Title: ST3GAL4 CMP-N-acetylneuraminate-beta-galactosamide-alpha-2,3-sialyltransferase 4 in Homo sapiens

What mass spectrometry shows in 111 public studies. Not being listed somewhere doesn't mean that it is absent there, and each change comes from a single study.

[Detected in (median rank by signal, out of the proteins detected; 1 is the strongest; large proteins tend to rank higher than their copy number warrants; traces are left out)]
- UPMM2 cells: rank 1200 of 3000 (1 study)
- placental villi (Homo sapiens with Zika virus): rank 1300 of 3200 (1 study)
- KM12C cells: rank 1900 of 6800 (1 study)
- chorionic villi: rank 930 of 1500 (1 study)
- granulosa cells: rank 1500 of 4000 (4 studies, 1200 to 2200)
- UPMM3 cells: rank 1500 of 3200 (1 study)
- bone marrow mesenchymal stromal cells: rank 2100 of 5800 (1 study)
- prostate cancer organoids: rank 2300 of 7100 (1 study)
- placental villi: rank 1600 of 3200 (1 study)
- cardiac organoids: rank 2400 of 6600 (1 study)
- WM239A cells: rank 2600 of 7200 (1 study)
- KM12 cells: rank 2300 of 5500 (2 studies, 2100 to 2500)
- LS1034 cells: rank 3000 of 7900 (1 study)
- BT-20 cells: rank 2600 of 6000 (2 studies, 2400 to 2800)
- colon goblet cells: rank 2800 of 6800 (1 study)
- MelJuSo cells: rank 2800 of 6700 (1 study)
- placenta barrier model: rank 2900 of 7000 (1 study)
- KM12SM cells: rank 2800 of 6700 (1 study)
- colorectal tumor: rank 3200 of 8000 (2 studies, 1300 to 5000)
- SK-MEL-28 cells: rank 3000 of 7000 (2 studies, 2000 to 4000)
- RERF-LC-KJ cells: rank 2100 of 3300 (1 study)
- SK-MEL-2 cells: rank 3000 of 6600 (1 study)
- transplanted colon organoids: rank 3100 of 6700 (1 study)
- HT-29 cells: rank 3800 of 9400 (2 studies, 2900 to 4700)
- A375 cells: rank 3100 of 6200 (9 studies, middle half 2900 to 3800)
- retinal pigment epithelium: rank 3300 of 7100 (1 study)
- colon: rank 2600 of 4400 (3 studies, 1700 to 2800)
- SK-BR-3 cells: rank 3000 of 5600 (1 study)
- THP-1 cells: rank 3000 of 5000 (2 studies, 1700 to 4200)
- MOLM-13 cells: rank 3400 of 6600 (2 studies, 2300 to 4600)
- synovial fibroblasts: rank 3300 of 6000 (1 study)
- HL-60 cells: rank 3100 of 5400 (3 studies, 1500 to 3400)
- K029A cells: rank 3500 of 6600 (1 study)
- SU.86.86 cells: rank 3800 of 7900 (1 study)
- MCF10A cells: rank 3600 of 6800 (2 studies, 2300 to 4900)
- MFM223 and MDA-MB-231 cells: rank 3700 of 6900 (1 study)
- Huh7 cells: rank 4200 of 8600 (2 studies, 4100 to 4200)
- OCI-AML2 cells: rank 3500 of 6100 (1 study)
- colorectal adenoma: rank 3600 of 6300 (2 studies, 2600 to 4500)
- PLB-985 cells: rank 3500 of 5900 (1 study)
- SK-N-BE(2) cells: rank 4000 of 7600 (1 study)
- melanoma: rank 4000 of 7400 (2 studies, 3500 to 4500)
- NB4 cells: rank 3600 of 6000 (1 study)
- PC-3 cells: rank 4100 of 7600 (3 studies, 3600 to 4200)
- Mono-Mac-6 cells: rank 3800 of 6000 (1 study)
- MDA-MB-468 cells: rank 4600 of 8800 (2 studies, 3500 to 5700)
- MM6 cells: rank 3800 of 5900 (1 study)
- NCI-H1568 cells: rank 4200 of 7200 (1 study)
- MEL202 R625G-DEG cells: rank 4500 of 7900 (1 study)
- KG-1a cells: rank 3900 of 6000 (1 study)
- A375R cells: rank 3800 of 5600 (1 study)
- MDA-MB-231 cells: rank 5000 of 9400 (1 study)
- MEG-01 cells: rank 4400 of 7300 (2 studies, 4100 to 4800)
- germinal vesicle oocytes: rank 4000 of 6000 (1 study)
- colorectal cancer organoids: rank 4200 of 6400 (1 study)
- OECM-1 cells: rank 4300 of 6700 (1 study)
- UT-7 cells: rank 4100 of 5900 (1 study)
- colon organoids: rank 4600 of 7400 (1 study)
- CD4+ T cells: rank 4700 of 7700 (1 study)
- kidney: rank 4300 of 6400 (1 study)
- TEX cells: rank 4500 of 6800 (1 study)
- MD55A3 cells: rank 4900 of 7700 (1 study)
- ovarian tumor: rank 5600 of 8900 (1 study)
- SNU-C5 cells: rank 5600 of 8000 (1 study)
- SNU-C5 cells (Homo sapiens with Escherichia coli): rank 6000 of 9100 (1 study)
- LS180 cells: rank 6600 of 11000 (1 study)
- NCI-H660 cells: rank 6200 of 9500 (1 study)
- HEK293 cells: rank 6600 of 9800 (2 studies, 6000 to 7200)
- D283 Med cells: rank 6600 of 9600 (1 study)
- iPSC-derived cardiomyocytes: rank 7100 of 11000 (1 study)

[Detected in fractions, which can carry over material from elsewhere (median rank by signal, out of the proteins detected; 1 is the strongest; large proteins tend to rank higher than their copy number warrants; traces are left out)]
- metastatic melanoma tissue, extracellular vesicles: rank 710 of 6000 (1 study)
- A549 cells, early endosomes (Homo sapiens with Influenza A virus): rank 900 of 7400 (1 study)
- ARPE-19 cells, late endosomes: rank 540 of 2400 (1 study)
- HEK293T cells, extracellular vesicles: rank 600 of 2500 (1 study)
- A549 cells, late endosomes (Homo sapiens with Influenza A virus): rank 1200 of 7200 (1 study)
- ARPE-19 cells, early endosomes: rank 710 of 2600 (1 study)

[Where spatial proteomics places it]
- golgi apparatus: liver, SGBS adipocytes

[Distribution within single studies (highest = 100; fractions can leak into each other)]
- skin cancer cell lines 100, central nervous system cancer cell lines 49, biliary tract cancer cell lines 45, upper aerodigestive tract cancer cell lines 42, down to ovary cancer cell lines 15
- SK-BR-3 cells 100, HCC1937 cells 59, HCC1187 cells 57, HCC70 cells 54, down to MCF7 cells 27
- SUM149PT cells 100, BT-20 cells 74, HCC1419 cells 54, T47D cells 35, down to CAL-51 cells 22
- SUM185PE cells 100, HCC1937 cells 45, MDA-MB-468 cells 40, MDA-MB-231 cells 31, down to HCC1599 cells 16
- SH-4 cells 100, SK-MEL-3 cells 61, G-361 cells 26, SK-MEL-1 cells 19, down to RPMI-7951 cells 14
- MOLT-16 cells 100, COG-LL-332h cells 85, CCRF-HSB-2 cells 70, MOLT-17 cells 62, down to COG-LL-356h cells 17
- SU.86.86 cells 100, COR-L24 cells 6, TT cells 4, KYSE-270 cells 3
- PLC/PRF/5 cells 100, SNU-387 cells 57, HuH-1 cells 52, HLE cells 33, down to Hep3B cells 5
- SK-MEL-2 cells 100, SK-MEL-147 cells 24, MCF7 cells 24, BLM cells 15, down to K562 cells 8
- PLC/PRF/5 cells 100, SNU-387 cells 57, HuH-1 cells 52, PH5CH-LTm cells 40, down to Hep3B cells 5
- NCI-H1437 cells culture medium 100, NCI-H1975 cells culture medium 7, NCI-H23 cells culture medium 6
- fractions of MDA-MB-231 cells: motile vesicles 100, large extracellular vesicles 78, blebbisomes 50, small extracellular vesicles 40

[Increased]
- differentiated cells vs stem cells [differentiated epithelial cells of human colon organoids grown in vitro vs stem cells of human colon organoids grown in vitro]: 1.7-fold (n=3)
- rosiglitazone vs solvent control [adipocytes differentiated in culture from stromal vascular fraction cells of human subcutaneous adipose tissue]: 1.9-fold (n=7)
- narciclasine (24 h) vs DMSO [human HMC3 microglial cells]: 1.7-fold (n=3)
- RSL3 vs vehicle (DMSO) [human HT-1080 fibrosarcoma cells]: 1.3-fold (n=3)
- day 17 of differentiation vs day 0 [human induced pluripotent stem cells differentiated into keratinocytes in culture]: 2.5-fold (n=5)
- erdafitinib-resistant vs parental [human JMSU1 bladder cancer cells]: 2.1-fold (n=3)
- chronic BRAF-inhibitor resistant vs parental, both DMSO-treated [human K029A melanoma cells]: 1.5-fold (n=3)
- 10 nM R1881 vs ethanol vehicle [human LNCaP cells grown in charcoal-stripped serum medium]: 2.2-fold (n=3)
- compound T (48 h) vs DMSO [human LNCaP cells]: 1.7-fold (n=3)
- STARD7 shRNA knockdown vs control shRNA [human MCF7 breast cancer cells]: 1.5-fold (n=3)
- 500 nM brequinar (7 days) vs DMSO [human PaTu-8902 pancreatic cancer cells]: 1.5-fold (n=3)
- signet ring carcinoma cells vs non-cancerous epithelial cells [laser-microdissected cells from formalin-fixed prostate tissue of a patient with signet ring cell carcinoma]: 5-fold (n=3)
- JNJ-64619178 plus indisulam (96 h) vs DMSO [human PSN1 pancreatic cancer cells]: 1.5-fold (n=8)
- rosiglitazone vs DMSO (4 days) [in vitro differentiated human SGBS adipocytes]: 2.6-fold (n=4)
- 10 µM TBBPS vs DMSO (4 days) [in vitro differentiated human SGBS adipocytes]: 1.8-fold (n=4)
- 10 µM TCBPS vs DMSO (4 days) [in vitro differentiated human SGBS adipocytes]: 1.8-fold (n=4)
- rosiglitazone vs DMSO (8 days) [in vitro differentiated human SGBS adipocytes]: 3.4-fold (n=3); this study has 2 more such comparisons
- hypoxia vs normoxia, both at pH 7.4 [human SW1222 colorectal cancer cells]: 2.8-fold (n=3)
- hypoxia vs normoxia, both at pH 6.4 [human SW1222 colorectal cancer cells]: 8.3-fold (n=3)
- acidic pH 6.4 vs pH 7.4, both in hypoxia [human SW1222 colorectal cancer cells]: 6-fold (n=3)
- 10 µM ALGERNON (72 h) vs untreated [human U251 glioblastoma cells]: 1.8-fold (n=3)

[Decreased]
- 22Rv1 prostate cancer cells vs benign RWPE-1 cells, both in MEM [human 22Rv1 prostate cancer cells vs human RWPE-1 benign prostate epithelial cells]: 1.6-fold (n=3)
- STBD1 siRNA knockdown vs control siRNA [human clear cell renal cell carcinoma (ccRCC) cell line cells]: 2.3-fold (n=3)
- colon tumour vs non-tumour mucosa [extracellular vesicles isolated from the interstitium of human colon tissue]: 4.5-fold (n=10)
- 3D bioreactor vs 2D plate culture, exomeres [conditioned medium of human DiFi colorectal cancer cells]: quantified only in Exomere 2D (n=3)
- serum starvation (0.01% FBS, 1 day) vs complete medium [proliferative early-passage human IMR90 lung fibroblasts]: 1.9-fold (n=3)
- iPSC 201B7 vs parental dermal fibroblasts [human induced pluripotent stem cells 201B7 vs human dermal fibroblasts HDF1388 in culture]: 4-fold (n=3)
- LNCaP prostate cancer cells vs benign RWPE-1 cells, both in MEM [human LNCaP prostate cancer cells vs human RWPE-1 benign prostate epithelial cells]: 1.8-fold (n=3)
- compound T (48 h) vs DMSO [human PC3 cells]: 1.5-fold (n=3)
- 12 h after enzymatic dissociation vs undissociated monolayer [human induced pluripotent stem cell-derived retinal pigment epithelium monolayers]: 1.5-fold (n=3)
- 48 h after enzymatic dissociation vs undissociated monolayer [human induced pluripotent stem cell-derived retinal pigment epithelium monolayers]: 1.6-fold (n=3)
- KSFM vs MEM culture medium in RWPE-1 cells [human RWPE-1 benign prostate epithelial cells]: 1.7-fold (n=3)
- reconditioning with whole blood vs decellularized [tissue-engineered human veins]: 1.6-fold (n=15)

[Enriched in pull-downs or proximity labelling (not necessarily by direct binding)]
- 673A-Ald probe pull-down vs DMSO no-probe control [streptavidin pull-downs from human cells with doxycycline-induced NRAS Q61R expression after 14 days of senescence induction]: quantified only in 673A-Ald probe (n=4)

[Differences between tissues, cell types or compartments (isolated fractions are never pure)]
- MoVes vs small EVs [extracellular vesicles from human MDA-MB-231 breast cancer cells]: 2.6-fold higher (n=3)